== Retrotransposon Gag-like protein 5 (RTL5), Homo sapiens [Q5HYW3] ==

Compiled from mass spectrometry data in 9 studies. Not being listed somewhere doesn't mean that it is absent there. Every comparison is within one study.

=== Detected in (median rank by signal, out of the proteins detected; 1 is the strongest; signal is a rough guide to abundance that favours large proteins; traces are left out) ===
hair shaft	no. 110 of 440 (1 study)
PANC-1 cells	no. 4100 of 8600 (1 study)
SH-SY5Y cells	no. 5600 of 9400 (1 study)
Merkel cell carcinoma xenograft tumor (Homo sapiens with Mus musculus)	no. 7100 of 11000 (1 study)

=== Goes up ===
human SK-N-BE2 neuroblastoma cells | VZV infection (48 h) vs uninfected | 1.6× (n=12)

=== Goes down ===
human MDA-MB-231 triple-negative breast cancer cells | cisplatin-resistant vs cisplatin-sensitive | 1.6× (n=3)
human PANC-1 pancreatic cancer cells | RMC-7977 (168 h) vs DMSO | 1.8× (n=3)
human SH-SY5Y neuroblastoma cells | differentiated vs undifferentiated, wild type | quantified only in Undiff WT (n=3)

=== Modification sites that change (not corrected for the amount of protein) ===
S2 phosphorylation (Q5HYW3): human RPE1 epithelial cells | DYRK1B-SFB overexpression (doxycycline, 36 h) vs DYRK1B control line | 1.5× higher (n=2)
S528 phosphorylation (Q5HYW3): human cardiac myocytes (HCM) in culture | 10% serum (10 min) vs untreated | 61× lower (n=4)